Erysipelatoclostridium ramosum proteome response to cholic acid in monoculture

Cholic acid is a primary bile acid that can disturb bacterial membranes, and growth of Erysipelatoclostridium ramosum is inhibited by bile acids. The bacterium was grown alone, anaerobically in yeast-hemin brain heart infusion medium, either with cholic acid or without any bile acid. Pellets were taken after six hours and compared by label-free proteomics.

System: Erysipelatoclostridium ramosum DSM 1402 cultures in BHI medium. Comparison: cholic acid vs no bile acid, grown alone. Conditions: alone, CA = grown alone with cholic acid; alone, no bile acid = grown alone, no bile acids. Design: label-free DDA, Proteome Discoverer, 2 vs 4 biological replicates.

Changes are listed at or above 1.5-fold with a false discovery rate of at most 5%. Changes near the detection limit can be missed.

Of 941 proteins compared, 66 were higher and 53 lower in “alone, CA” than in “alone, no bile acid”.

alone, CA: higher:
- rsmI (16S rRNA (cytidine(1402)-2'-O)-methyltransferase) [WP_008792529.1] [51-fold, q=0.02]
- mnmE (tRNA uridine-5-carboxymethylaminomethyl(34) synthesis GTPase MnmE) [WP_003535561.1] [7.4-fold, q=0.04]
- WP_008792745.1 (HU family DNA-binding protein) [6.9-fold, q=0.01]
- WP_003537776.1 (RNA-binding transcriptional accessory protein) [6.9-fold, q=0.004]
- mutM (DNA-formamidopyrimidine glycosylase) [WP_003534517.1] [6-fold, q=0.03]
- WP_003534463.1 (hypothetical protein) [5.7-fold, q=0.005]
- fsaB_1 (fructose-6-phosphate aldolase) [WP_008791249.1] [5.3-fold, q=0.004]
- WP_008791330.1 (glycoside hydrolase family 32 protein) [5-fold, q=0.01]
- WP_008793068.1 (C40 family peptidase) [4.5-fold, q=0.04]
- WP_008791514.1 (hypothetical protein) [4.2-fold, q=0.05]
- purN (phosphoribosylglycinamide formyltransferase) [WP_201900280.1] [4.1-fold, q=0.04]
- malH (6-phospho-alpha-glucosidase) [WP_003537319.1] [3.8-fold, q=0.04]
- obgE [WP_009304121.1] [3.7-fold, q=0.04]
- WP_003536246.1 (phosphocarrier protein HPr) [3.6-fold, q=0.04]
- WP_003535961.1 (thioredoxin-dependent thiol peroxidase) [3.3-fold, q=0.04]
- WP_003538214.1 (DNA-binding protein) [3.2-fold, q=0.05]
- WP_008791739.1 (Asp23/Gls24 family envelope stress response protein) [3.1-fold, q=0.04]
- groL (chaperonin GroEL) [WP_003536029.1] [3-fold, q=0.004]
- rpmJ (50S ribosomal protein L36) [WP_008793112.1] [2.9-fold, q=0.04]
- WP_003538385.1 (YneF family protein) [2.9-fold, q=0.03]
- WP_003537465.1 (hypothetical protein) [2.9-fold, q=0.04]
- WP_008792769.1 (RNA methyltransferase) [2.9-fold, q=0.04]
- dnaK (molecular chaperone DnaK) [WP_003536734.1] [2.8-fold, q=0.005]
- rpsF (30S ribosomal protein S6) [WP_003535710.1] [2.8-fold, q=0.05]
- clpB (ATP-dependent chaperone ClpB) [WP_008792064.1] [2.7-fold, q=0.005]
- rho (transcription termination factor Rho) [WP_003535540.1] [2.7-fold, q=0.03]
- sufC (Fe-S cluster assembly ATPase SufC) [WP_201900438.1] [2.6-fold, q=0.004]
- WP_003538366.1 (helix-turn-helix domain-containing protein) [2.6-fold, q=0.05]
- rpmD (50S ribosomal protein L30) [WP_003536841.1] [2.5-fold, q=0.02]
- WP_009008735.1 (beta-Ala-His dipeptidase) [2.5-fold, q=0.03]
- adrA_2 (sensor domain-containing diguanylate cyclase) [WP_003535014.1] [2.5-fold, q=0.02]
- rplJ (50S ribosomal protein L10) [WP_003539641.1] [2.4-fold, q=0.009]
- WP_008792459.1 (mannose/fructose/sorbose PTS transporter subunit IIA) [2.4-fold, q=0.01]
- WP_224209094.1 (hypothetical protein) [2.3-fold, q=0.04]
- WP_003538104.1 (IreB family regulatory phosphoprotein) [2.3-fold, q=0.03]
- WP_201900508.1 (aldo/keto reductase) [2.2-fold, q=0.03]
- rplC (50S ribosomal protein L3) [WP_003536808.1] [2.2-fold, q=0.01]
- WP_003537149.1 (hypothetical protein) [2.2-fold, q=0.04]
- grpE (nucleotide exchange factor GrpE) [WP_003536732.1] [2.1-fold, q=0.03]
- frr (ribosome recycling factor) [WP_008791757.1] [2.1-fold, q=0.01]
- smc (chromosome segregation protein SMC) [WP_003538212.1] [2.1-fold, q=0.05]
- htpG (molecular chaperone HtpG) [WP_003538141.1] [2.1-fold, q=0.009]
- WP_003534861.1 (PRD domain-containing protein) [2.1-fold, q=0.03]
- rplN (50S ribosomal protein L14) [WP_003536822.1] [2.1-fold, q=0.01]
- rplK (50S ribosomal protein L11) [WP_003539639.1] [2-fold, q=0.01]
- tig (trigger factor) [WP_008791479.1] [2-fold, q=0.02]
- WP_003536565.1 (DivIVA domain-containing protein) [1.9-fold, q=0.04]
- WP_003535397.1 (6-phosphogluconolactonase) [1.9-fold, q=0.04]
- rpsU (30S ribosomal protein S21) [WP_003534573.1] [1.9-fold, q=0.04]
- sepF (cell division protein SepF) [WP_003536563.1] [1.9-fold, q=0.02]
- rpsQ (30S ribosomal protein S17) [WP_003536821.1] [1.8-fold, q=0.05]
- rpoE (DNA-directed RNA polymerase subunit delta) [WP_003539051.1] [1.8-fold, q=0.04]
- atpF (F0F1 ATP synthase subunit B) [WP_008792469.1] [1.8-fold, q=0.03]
- pfkA (6-phosphofructokinase) [WP_008792771.1] [1.8-fold, q=0.03]
- rplU (50S ribosomal protein L21) [WP_003536708.1] [1.8-fold, q=0.02]
- rplO (50S ribosomal protein L15) [WP_003536843.1] [1.8-fold, q=0.03]
- WP_003534639.1 (cold-shock protein) [1.8-fold, q=0.02]
- rpsS (30S ribosomal protein S19) [WP_003536816.1] [1.8-fold, q=0.04]
- rplM (50S ribosomal protein L13) [WP_003537152.1] [1.8-fold, q=0.05]
- rpsE (30S ribosomal protein S5) [WP_003536838.1] [1.8-fold, q=0.03]
- rpsG (30S ribosomal protein S7) [WP_003539656.1] [1.7-fold, q=0.02]
- rpsJ (30S ribosomal protein S10) [WP_003536806.1] [1.7-fold, q=0.04]
- rplI (50S ribosomal protein L9) [WP_003535008.1] [1.7-fold, q=0.03]
- fabZ (3-hydroxyacyl-ACP dehydratase FabZ) [WP_008792258.1] [1.7-fold, q=0.03]
- rnj (ribonuclease J) [WP_003536094.1] [1.7-fold, q=0.04]
- rplQ (50S ribosomal protein L17) [WP_003536858.1] [1.6-fold, q=0.02]

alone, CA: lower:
- lacF (PTS lactose/cellobiose transporter subunit IIA) [WP_003539455.1] [22-fold, q=0.008]
- recR (recombination mediator RecR) [WP_003535470.1] [12-fold, q=0.03]
- hydG ([FeFe] hydrogenase H-cluster radical SAM maturase HydG) [WP_003537452.1] [11-fold, q=0.008]
- WP_003539519.1 (family 1 glycosylhydrolase) [9.9-fold, q=0.02]
- xseB (exodeoxyribonuclease VII small subunit) [WP_008791738.1] [9.5-fold, q=0.004]
- WP_003538002.1 (fructose PTS transporter subunit IIB) [6.8-fold, q=0.03]
- WP_201900087.1 (ATP-grasp domain-containing protein) [6.8-fold, q=0.008]
- WP_003536175.1 (sucrose-specific PTS transporter subunit IIBC) [6-fold, q=0.02]
- WP_003537932.1 (4Fe-4S dicluster domain-containing protein) [5.2-fold, q=0.04]
- WP_003538868.1 (PTS transporter subunit EIIC) [4.8-fold, q=0.008]
- polC (PolC-type DNA polymerase III) [WP_008791753.1] [4.7-fold, q=0.03]
- glmU (bifunctional UDP-N-acetylglucosamine diphosphorylase/glucosamine-1-phosphate N-acetyltransferase GlmU) [WP_008792441.1] [4.1-fold, q=0.05]
- dnaX (DNA polymerase III subunit gamma/tau) [WP_003535471.1] [4-fold, q=0.03]
- WP_003537294.1 (V-type ATP synthase subunit I) [4-fold, q=0.01]
- ileS (isoleucine--tRNA ligase) [WP_022007778.1] [4-fold, q=0.03]
- glgA (glycogen synthase GlgA) [WP_003536993.1] [3.8-fold, q=0.008]
- rlmN (23S rRNA (adenine(2503)-C(2))-methyltransferase RlmN) [WP_003538451.1] [3.6-fold, q=0.02]
- WP_003536543.1 (6-phospho-beta-glucosidase) [3.6-fold, q=0.004]
- rapZ (RNase adapter RapZ) [WP_009299336.1] [3.2-fold, q=0.03]
- nnrD (bifunctional ADP-dependent NAD(P)H-hydrate dehydratase/NAD(P)H-hydrate epimerase) [WP_003538482.1] [3.2-fold, q=0.03]
- WP_003536614.1 (iron-containing alcohol dehydrogenase) [3.2-fold, q=0.02]
- WP_003537293.1 (hypothetical protein) [3-fold, q=0.04]
- WP_003536108.1 (M42 family metallopeptidase) [2.8-fold, q=0.04]
- pheT (phenylalanine--tRNA ligase subunit beta) [WP_003534490.1] [2.8-fold, q=0.02]
- WP_003538022.1 (pyruvate, phosphate dikinase) [2.5-fold, q=0.02]
- WP_008791489.1 (flavin reductase) [2.4-fold, q=0.04]
- WP_201899733.1 (glycosyltransferase family 2 protein) [2.4-fold, q=0.04]
- WP_008792097.1 (SRPBCC family protein) [2.4-fold, q=0.04]
- valS (valine--tRNA ligase) [WP_201900254.1] [2.4-fold, q=0.04]
- WP_003535809.1 (MupG family TIM beta-alpha barrel fold protein) [2.3-fold, q=0.04]
- thrC (threonine synthase) [WP_003537139.1] [2.3-fold, q=0.03]
- fhs (formate--tetrahydrofolate ligase) [WP_008791638.1] [2.2-fold, q=0.02]
- WP_003536744.1 (DAK2 domain-containing protein) [2.1-fold, q=0.02]
- WP_003537016.1 (bifunctional acetaldehyde-CoA/alcohol dehydrogenase) [2-fold, q=0.01]
- infB (translation initiation factor IF-2) [WP_008791750.1] [1.9-fold, q=0.02]
- WP_003536340.1 (ATP-binding cassette domain-containing protein) [1.9-fold, q=0.03]
- WP_003536249.1 (phospho-sugar mutase) [1.9-fold, q=0.01]
- WP_003538100.1 (ROK family protein) [1.9-fold, q=0.04]
- galE (UDP-glucose 4-epimerase GalE) [WP_003537357.1] [1.9-fold, q=0.03]
- WP_008793109.1 (alpha/beta hydrolase) [1.9-fold, q=0.04]
- nifJ (pyruvate:ferredoxin (flavodoxin) oxidoreductase) [WP_003538029.1] [1.9-fold, q=0.009]
- WP_003538185.1 (Mur ligase domain-containing protein) [1.9-fold, q=0.05]
- pepV (dipeptidase PepV) [WP_003537774.1] [1.8-fold, q=0.03]
- WP_003537330.1 (SPFH/Band 7/PHB domain protein) [1.8-fold, q=0.03]
- glyA (serine hydroxymethyltransferase) [WP_003535304.1] [1.7-fold, q=0.02]
- WP_035110694.1 (FprA family A-type flavoprotein) [1.7-fold, q=0.04]
- glyQS (glycine--tRNA ligase) [WP_197923009.1] [1.7-fold, q=0.03]
- purH (bifunctional phosphoribosylaminoimidazolecarboxamide formyltransferase/IMP cyclohydrolase) [WP_003537602.1] [1.7-fold, q=0.02]
- fabF (beta-ketoacyl-ACP synthase II) [WP_003538983.1] [1.7-fold, q=0.03]
- manA (class I mannose-6-phosphate isomerase) [WP_003536574.1] [1.6-fold, q=0.04]
- carB (carbamoyl-phosphate synthase large subunit) [WP_003537059.1] [1.5-fold, q=0.04]
- purL (phosphoribosylformylglycinamidine synthase) [WP_118672368.1] [1.5-fold, q=0.03]
- rpoC (DNA-directed RNA polymerase subunit beta') [WP_009008932.1] [1.5-fold, q=0.03]

The chaperones GroEL, DnaK and ClpB, an Asp23/Gls24 family envelope stress protein and a thiol peroxidase increase, which is consistent with protein and cell-envelope stress. Several sugar phosphotransferase transporters for lactose/cellobiose, fructose and sucrose decrease.